== LOC100060997 – NIPSNAP domain-containing protein, Equus caballus ==

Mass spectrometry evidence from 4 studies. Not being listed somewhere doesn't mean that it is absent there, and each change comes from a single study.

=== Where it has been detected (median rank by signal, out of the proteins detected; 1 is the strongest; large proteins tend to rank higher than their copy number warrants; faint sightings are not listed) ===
- right atrium | no. 85 of 3000 (1 study)
- left ventricle | no. 81 of 2700 (1 study)
- left atrium | no. 200 of 2800 (2 studies, 95 to 310)
- deep digital flexor tendon | no. 1600 of 3900 (1 study)
- articular cartilage | no. 1400 of 3000 (1 study)
- superficial digital flexor tendon | no. 1900 of 4600 (1 study)
- common digital extensor tendon | no. 2000 of 3800 (1 study)